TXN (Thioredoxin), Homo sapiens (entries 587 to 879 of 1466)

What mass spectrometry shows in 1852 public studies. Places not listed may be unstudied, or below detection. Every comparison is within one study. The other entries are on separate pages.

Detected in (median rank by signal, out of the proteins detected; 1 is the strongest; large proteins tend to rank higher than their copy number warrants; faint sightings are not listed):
retina [no. 370 of 4100 (2 studies, 310 to 420)]
NCI-H2030 cells [no. 430 of 5600 (2 studies, 37 to 820)]
VL-17A cells [no. 450 of 6100 (1 study)]
lung adenocarcinoma [no. 400 of 4800 (2 studies, 360 to 450)]
liver sinusoidal endothelial cells [no. 480 of 6800 (1 study)]
Huh1 cells [no. 450 of 5900 (2 studies, 52 to 850)]
bile duct [no. 310 of 2800 (2 studies, 210 to 410)]
cortical organoids [no. 410 of 4900 (4 studies, 170 to 1100)]
white matter [no. 300 of 2600 (5 studies, 190 to 490)]
medulloblastoma tumor [no. 540 of 8300 (1 study)]
peripheral blood mononuclear cells [no. 460 of 5900 (5 studies, 84 to 1100)]
SiHa cells (Homo sapiens with Human papillomavirus type 16) [no. 380 of 3900 (1 study)]
brainstem [no. 390 of 4000 (1 study)]
neural retina [no. 180 of 810 (1 study)]
medulla-derived Silk-Ovarioids [no. 150 of 580 (1 study)]
breast lobules [no. 190 of 900 (1 study)]
nasal epithelium ALI culture (Homo sapiens with Severe acute respiratory syndrome coronavirus 2) [no. 410 of 4300 (1 study)]
peripheral blood leukemia cells [no. 470 of 5600 (3 studies, 450 to 750)]
trophectoderm stem cells [no. 340 of 3000 (1 study)]
skull bone marrow [no. 420 of 4300 (1 study)]
bone marrow mesenchymal stromal cells [no. 440 of 4800 (2 studies, 100 to 780)]
AML blasts [no. 480 of 5800 (2 studies, 320 to 640)]
motor cortex [no. 350 of 3000 (1 study)]
urothelial cells [no. 550 of 7500 (1 study)]
prostate cancer cells [no. 430 of 4500 (4 studies, 200 to 820)]
NCI-H292 cells [no. 290 of 2000 (1 study)]
sonicate fluid [no. 280 of 1900 (2 studies, 140 to 410)]
mesenchymal stem cells [no. 450 of 4800 (4 studies, 230 to 710)]
hippocampus [no. 420 of 4100 (3 studies, 170 to 460)]
prostate tumor orthograft (Homo sapiens with Mus musculus) [no. 350 of 3000 (1 study)]
left ventricle [no. 460 of 5000 (5 studies, 320 to 1300)]
naive T cells [no. 480 of 5400 (1 study)]
urine [no. 260 of 1500 (9 studies, middle half 220 to 380)]
cardiac organoids [no. 480 of 5200 (2 studies, 250 to 700)]
HCT-15 cells [no. 500 of 5900 (2 studies, 110 to 900)]
LUHMES cells [no. 450 of 4700 (2 studies, 240 to 660)]
cortex-derived Silk-Ovarioids [no. 160 of 580 (1 study)]
nasal epithelium ALI culture [no. 440 of 4300 (1 study)]
C-33 A cells [no. 250 of 1400 (1 study)]
GP2d cells [no. 530 of 6200 (1 study)]
bone marrow mesenchymal stem cells [no. 420 of 4000 (3 studies, 27 to 2100)]
myoblasts [no. 350 of 2700 (2 studies, 140 to 550)]
H226 cells [no. 380 of 3100 (1 study)]
iPSC-derived neurons [no. 550 of 6800 (6 studies, 88 to 1400)]
placenta [no. 270 of 1600 (3 studies, 250 to 480)]
Huh7 cells (Homo sapiens with SARS coronavirus) [no. 540 of 6500 (1 study)]
astrocytes (Homo sapiens with Human immunodeficiency virus 1 with Severe acute respiratory syndrome coronavirus 2) [no. 500 of 5600 (1 study)]
peripheral blood AML blasts [no. 500 of 5500 (1 study)]
lymph [no. 110 of 250 (1 study)]
urothelial cells (Homo sapiens with BK polyomavirus) [no. 590 of 7500 (1 study)]
Huh7 cells (Homo sapiens with Dengue virus) [no. 290 of 1800 (1 study)]
medulla oblongata [no. 370 of 2900 (1 study)]
SK-N-SH cells (Homo sapiens with Severe acute respiratory syndrome coronavirus 2) [no. 470 of 4600 (1 study)]
HCC38 cells [no. 210 of 960 (1 study)]
skeletal muscle myotubes [no. 400 of 3400 (2 studies, 180 to 630)]
pancreatic tumor [no. 350 of 2600 (3 studies, 310 to 400)]
Tig120 fibroblasts [no. 410 of 3500 (1 study)]
intermediate monocytes [no. 440 of 4100 (1 study)]
RH36 cells [no. 450 of 4300 (1 study)]
vertebral bone marrow [no. 190 of 760 (1 study)]
pancreatic cancer cells [no. 590 of 7000 (2 studies, 270 to 910)]
cartilage chondrocytes [no. 390 of 3100 (1 study)]
KM12C cells [no. 580 of 6800 (1 study)]
MUTZ-3 cells [no. 450 of 4200 (1 study)]
cultured breast cell line [no. 590 of 6900 (1 study)]
BT-20 cells [no. 550 of 6000 (2 studies, 9 to 1100)]
RMG-1 cells [no. 360 of 2500 (1 study)]
ChiPS4 cells [no. 440 of 3900 (1 study)]
drain fluid [no. 270 of 1500 (1 study)]
Burkitt lymphoma tumor [no. 500 of 4900 (1 study)]
1BR3-hTERT cells [no. 610 of 7400 (1 study)]
bronchoalveolar lavage fluid (Homo sapiens with Severe acute respiratory syndrome coronavirus 2) [no. 190 of 720 (1 study)]
left atrium [no. 520 of 5300 (1 study)]
pancreatic duct-like organoids [no. 510 of 5200 (2 studies, 270 to 750)]
thymus [no. 400 of 3100 (1 study)]
MSTO-211H spheroids [no. 140 of 360 (1 study)]
cerebellum [no. 440 of 3700 (5 studies, 280 to 950)]
visceral adipose tissue [no. 340 of 2300 (3 studies, 160 to 480)]
skeletal muscle [no. 340 of 2100 (17 studies, middle half 280 to 560)]
BJ fibroblasts [no. 360 of 2500 (1 study)]
cardiac microtissue [no. 420 of 3300 (1 study)]
NBL-S cells [no. 460 of 3900 (1 study)]
K029A cells [no. 600 of 6600 (1 study)]
choroid plexus organoids [no. 580 of 6300 (1 study)]
Caco-2 cells (Homo sapiens with Severe acute respiratory syndrome coronavirus 2) [no. 530 of 5200 (3 studies, 220 to 600)]
naive pluripotent stem cells [no. 480 of 4300 (1 study)]
seminal vesicle [no. 320 of 1800 (1 study)]
dermis [no. 350 of 2300 (3 studies, 150 to 440)]
293T cells (Homo sapiens with Severe acute respiratory syndrome coronavirus 2) [no. 640 of 7600 (1 study)]
pancreatic islets [no. 510 of 4700 (3 studies, 69 to 1100)]
ascending colon [no. 350 of 2300 (1 study)]
DKFZ-BT66 cells [no. 570 of 5700 (1 study)]
iPSC-derived astrocytes [no. 620 of 6800 (4 studies, 150 to 1200)]
CD34+ bone marrow cells [no. 480 of 4100 (1 study)]
brain [no. 510 of 4500 (4 studies, 250 to 660)]
hCMEC/D3 cells [no. 570 of 5500 (2 studies, 130 to 1000)]
MD55A3 cells [no. 670 of 7700 (1 study)]
WM-266-4 cells [no. 380 of 2500 (1 study)]
frontal cortex [no. 460 of 3500 (6 studies, 140 to 1100)]
thyroid [no. 350 of 2000 (2 studies, 350 to 360)]
iPSC-derived cardiac cells [no. 650 of 6800 (1 study)]
U2OS cells [no. 550 of 4800 (20 studies, middle half 270 to 800)]
umbilical cord blood [no. 370 of 2200 (1 study)]
NCI-H1568 cells [no. 670 of 7200 (1 study)]
liver microtissues [no. 290 of 1300 (1 study)]
muscle-tendon tissue [no. 440 of 3000 (1 study)]
temporal lobe [no. 490 of 3800 (1 study)]
breast [no. 410 of 2600 (5 studies, 190 to 590)]
intracellular in epithelial cells (Pseudomonas aeruginosa with Homo sapiens) [no. 520 of 4200 (1 study)]
kidney cortex [no. 550 of 4600 (2 studies, 410 to 680)]
synovial membrane [no. 670 of 7000 (1 study)]
temporal artery [no. 520 of 4200 (1 study)]
appendix [no. 360 of 2000 (1 study)]
right atrial appendage [no. 510 of 3900 (1 study)]
RPTEC/TERT1 cells [no. 470 of 3300 (2 studies, 180 to 760)]
nasal mucosa [no. 400 of 2400 (2 studies, 190 to 620)]
Calu-3 cells [no. 710 of 7400 (2 studies, 51 to 1400)]
embryonic stem cells [no. 700 of 7200 (5 studies, 41 to 1600)]
A549-hACE2 cells [no. 680 of 6700 (1 study)]
lens [no. 250 of 880 (2 studies, 210 to 290)]
kidney perfusate [no. 150 of 310 (1 study)]
ERα-CALUX cells [no. 580 of 4700 (1 study)]
bile [no. 380 of 2000 (2 studies, 220 to 540)]
Huh7 cells (Homo sapiens with Severe acute respiratory syndrome coronavirus 2) [no. 650 of 5900 (2 studies, 250 to 1000)]
iPSC-derived cardiomyocytes [no. 580 of 4600 (8 studies, middle half 310 to 1000)]
LNCaP-abl cells [no. 370 of 1900 (1 study)]
lymph node [no. 380 of 2000 (1 study)]
cerebellar cortex [no. 290 of 1100 (2 studies, 220 to 360)]
GSC456 glioblastoma stem cells [no. 730 of 7000 (1 study)]
EGI-1 cells [no. 660 of 5800 (1 study)]
iPSC-derived retinal pigment epithelium [no. 760 of 7600 (1 study)]
lentoid bodies [no. 820 of 8700 (1 study)]
OECM-1 cells [no. 720 of 6700 (1 study)]
blood platelets [no. 450 of 2600 (4 studies, 170 to 1700)]
SF188 cells [no. 470 of 2800 (1 study)]
brainstem organoids [no. 490 of 3000 (1 study)]
pancreas [no. 530 of 3600 (6 studies, 77 to 1100)]
HaCaT cells (Homo sapiens with Human alphaherpesvirus 1) [no. 680 of 5800 (1 study)]
ovarian clear cell carcinoma cells [no. 700 of 6100 (1 study)]
cerebral arteries [no. 190 of 430 (1 study)]
SCC-25 cells [no. 510 of 3300 (1 study)]
WI-38 cells [no. 460 of 2500 (1 study)]
vestibular schwannoma [no. 210 of 530 (1 study)]
A549-hACE2 cells (Homo sapiens with Severe acute respiratory syndrome coronavirus 2) [no. 750 of 6700 (1 study)]
OV231 cells [no. 770 of 7200 (1 study)]
CD4+ T cells [no. 660 of 5200 (4 studies, 210 to 3000)]
synovial fluid [no. 200 of 490 (1 study)]
iPSC-derived podocytes [no. 540 of 3400 (1 study)]
tubulointerstitium [no. 330 of 1300 (1 study)]
glomeruli [no. 370 of 1600 (3 studies, 150 to 1200)]
HSMM-C3 cells [no. 600 of 4100 (1 study)]
MO3.13 cells [no. 420 of 2000 (3 studies, 160 to 770)]
occipital artery [no. 610 of 4200 (1 study)]
trophoblast stem cells [no. 680 of 5200 (2 studies, 460 to 900)]
ovarian carcinoma [no. 630 of 4400 (1 study)]
BT12 cells [no. 460 of 2400 (1 study)]
NB1 cells [no. 880 of 8300 (2 studies, 62 to 1700)]
Ewing sarcoma xenograft tumors (Homo sapiens with Mus musculus) [no. 720 of 5600 (1 study)]
meningioma [no. 450 of 2100 (1 study)]
451Lu cells [no. 610 of 4000 (1 study)]
T-ALL cells [no. 670 of 4800 (2 studies, 530 to 810)]
brain microvascular endothelial cells [no. 680 of 4900 (5 studies, 200 to 1000)]
chorionic villus [no. 260 of 680 (1 study)]
CHP-212 cells [no. 430 of 1900 (1 study)]
KM12 cells [no. 730 of 5500 (2 studies, 400 to 1100)]
uterosacral ligament [no. 290 of 870 (1 study)]
KYSE-270 cells [no. 900 of 8300 (1 study)]
C-28/I2 cells [no. 610 of 3800 (1 study)]
peripheral nerve [no. 210 of 450 (1 study)]
intestinal organoids [no. 350 of 1200 (2 studies, 120 to 570)]
astrocytes [no. 640 of 4000 (3 studies, 530 to 700)]
B-ALL cells [no. 430 of 1800 (1 study)]
Huh7 cells (Homo sapiens with MERS coronavirus) [no. 840 of 6900 (1 study)]
monocytes (Homo sapiens with Zika virus) [no. 540 of 2800 (1 study)]
myotubes [no. 510 of 2500 (3 studies, 470 to 700)]
OKF6/TERT1 cells [no. 660 of 4100 (1 study)]
ABC-1 cells [no. 600 of 3300 (1 study)]
skin tumor [no. 610 of 3500 (2 studies, 81 to 1100)]
olfactory bulb [no. 570 of 3000 (2 studies, 490 to 650)]
iPSC-derived neural stem cells [no. 400 of 1500 (1 study)]
decidua [no. 450 of 1900 (1 study)]
induced hepatocytes [no. 800 of 5900 (1 study)]
B cells [no. 560 of 2900 (3 studies, 63 to 4000)]
metastatic tumor [no. 480 of 2100 (1 study)]
SU-DIPGXIII cells [no. 540 of 2600 (1 study)]
tumor [no. 830 of 6200 (1 study)]
breast cell lines [no. 510 of 2300 (1 study)]
mesangial cells [no. 880 of 6800 (1 study)]
myospheres [no. 530 of 2500 (1 study)]
regulatory T cells [no. 590 of 3100 (1 study)]
92-1 cells [no. 580 of 2900 (1 study)]
differentiated SH-SY5Y cells [no. 390 of 1300 (1 study)]
sural nerve [no. 330 of 920 (1 study)]
SK-N-SH cells (Homo sapiens with West Nile virus) [no. 610 of 3200 (1 study)]
surgical drain fluid [no. 440 of 1700 (1 study)]
olfactory neuroepithelial cells [no. 580 of 2900 (1 study)]
mammary epithelial and breast cancer cell lines [no. 710 of 4300 (1 study)]
UM-UC-3 cells [no. 700 of 4100 (2 studies, 440 to 950)]
RC-K8 cells [no. 960 of 7800 (1 study)]
COR-L24 cells [no. 1000 of 8500 (1 study)]
KBM-7 cells [no. 950 of 7500 (1 study)]
ventricular zone [no. 560 of 2600 (1 study)]
brain parenchyma [no. 260 of 570 (1 study)]
iPSC-derived neuronal cells [no. 960 of 7600 (1 study)]
adipocytes [no. 670 of 3700 (2 studies, 580 to 760)]
cortical plate [no. 560 of 2600 (1 study)]
3D bone model [no. 640 of 3300 (1 study)]
iPSC-derived neural cells [no. 1000 of 8300 (1 study)]
blood serum [no. 230 of 420 (4 studies, 110 to 310)]
podocytes [no. 550 of 2400 (1 study)]
aqueous humor [no. 300 of 740 (6 studies, 200 to 440)]
glioblastoma stem cells [no. 650 of 3400 (1 study)]
UPMD2 cells [no. 630 of 3200 (1 study)]
PEER cells [no. 650 of 3400 (1 study)]
prostate tumor xenograft [no. 440 of 1500 (1 study)]
dermal microvascular endothelial cells [no. 920 of 6700 (2 studies, 71 to 1800)]
occipital cortex [no. 700 of 3800 (1 study)]
CD4+CCR6+ T cells [no. 800 of 5000 (1 study)]
paraganglioma [no. 670 of 3500 (1 study)]
adrenal gland [no. 910 of 6300 (3 studies, 800 to 3100)]
parietal cortex [no. 700 of 3700 (1 study)]
pheochromocytoma cells [no. 690 of 3600 (1 study)]
vertebral bone [no. 220 of 360 (1 study)]
patient-derived tumoroids [no. 940 of 6600 (1 study)]
cerebrospinal fluid [no. 340 of 860 (22 studies, middle half 250 to 420)]
cervix [no. 250 of 460 (1 study)]
outer annulus fibrosus [no. 460 of 1500 (1 study)]
pancreatic tumor epithelium [no. 670 of 3200 (1 study)]
RERF-LC-KJ cells [no. 680 of 3300 (1 study)]
glomerulus [no. 510 of 1800 (5 studies, 45 to 590)]
placenta barrier model [no. 1000 of 7000 (1 study)]
meninges [no. 640 of 2800 (2 studies, 310 to 960)]
iPSC-derived neural stem cells (Homo sapiens with Zika virus) [no. 470 of 1500 (1 study)]
intestine [no. 590 of 2400 (2 studies, 38 to 1100)]
inner annulus fibrosus [no. 380 of 970 (1 study)]
follicular fluid [no. 380 of 980 (1 study)]
acute myeloid leukemia cells [no. 800 of 4300 (1 study)]
iPS cells [no. 710 of 3400 (5 studies, 120 to 1100)]
pancreatic tumor stroma [no. 530 of 1900 (1 study)]
chronic lymphocytic leukemia cells [no. 750 of 3800 (3 studies, 390 to 1100)]
pancreatic stroma [no. 550 of 2000 (1 study)]
lateral ganglionic eminence [no. 340 of 770 (1 study)]
macrophages [no. 740 of 3600 (2 studies, 340 to 1100)]
iPSC-derived neural stem cells (Homo sapiens with Dengue virus) [no. 480 of 1500 (1 study)]
iPSC-derived skeletal muscle cells [no. 420 of 1200 (1 study)]
QH cells [no. 740 of 3500 (1 study)]
heart [no. 610 of 2400 (6 studies, 140 to 860)]
spinal cord [no. 360 of 820 (1 study)]
vitreous humor [no. 320 of 640 (3 studies, 300 to 330)]
sperm [no. 800 of 4000 (7 studies, 93 to 1400)]
amygdala [no. 530 of 1700 (1 study)]
NALM-6 cells [no. 1200 of 8100 (1 study)]
right atrium [no. 930 of 5200 (2 studies, 640 to 1200)]
gastric tumor tissue immune cells [no. 520 of 1600 (1 study)]
glioblastoma tumor [no. 730 of 3100 (1 study)]
cerebellar white matter [no. 390 of 890 (1 study)]
SK-N-SH cells (Homo sapiens with Japanese encephalitis virus) [no. 740 of 3200 (1 study)]
SU.86.86 cells [no. 1200 of 7900 (1 study)]
subplate [no. 390 of 830 (1 study)]
CHLA-266 cells [no. 720 of 2700 (1 study)]
blood plasma [no. 350 of 650 (6 studies, 300 to 700)]
brain capillary [no. 270 of 390 (1 study)]
ARPE-19 cells [no. 1100 of 6600 (2 studies, 110 to 2100)]
SK-N-SH cells [no. 800 of 3300 (1 study)]
BT-549 cells [no. 1100 of 5900 (4 studies, 30 to 1400)]
HFE cells [no. 570 of 1700 (1 study)]
SW480 and SW620 cells [no. 860 of 3700 (1 study)]
carotid artery [no. 660 of 2200 (1 study)]
RT-112 cells [no. 730 of 2600 (2 studies, 47 to 1400)]
striatum [no. 420 of 840 (1 study)]
Hep3B2.1-7 cells [no. 1200 of 6600 (1 study)]
carotid atherosclerotic plaque [no. 820 of 3000 (2 studies, 720 to 920)]
heart left ventricle [no. 830 of 3100 (5 studies, 650 to 950)]
HK-2 cells [no. 1000 of 4600 (2 studies, 84 to 1900)]
internal thoracic artery endothelial cells [no. 830 of 3000 (1 study)]
BPH1 cells [no. 600 of 1600 (1 study)]
wound fluid [no. 420 of 750 (1 study)]
kidney tubules [no. 1100 of 5000 (1 study)]
stem cell-derived cerebral organoids [no. 1200 of 5600 (1 study)]
NCM460 cells [no. 570 of 1300 (1 study)]
OCI-Ly1 cells [no. 1400 of 7900 (1 study)]
endothelial cells [no. 1000 of 4300 (1 study)]
SUIT-2.028 cells [no. 670 of 1700 (1 study)]
renal proximal tubular epithelial cells [no. 1400 of 7500 (1 study)]
CD3+ T cells [no. 890 of 3100 (1 study)]
TEX cells [no. 1300 of 6800 (1 study)]
N/TERT-1 keratinocytes [no. 1300 of 6900 (1 study)]
NP/inner annulus fibrosus [no. 520 of 990 (1 study)]
neural stem cell spheroids [no. 860 of 2600 (1 study)]
renal proximal tubular epithelial cells (Homo sapiens with BK polyomavirus) [no. 1400 of 7500 (1 study)]
nucleus pulposus [no. 480 of 830 (1 study)]
prefrontal cortex [no. 680 of 1600 (3 studies, 180 to 940)]
bladder cancer cell lines [no. 1200 of 4900 (1 study)]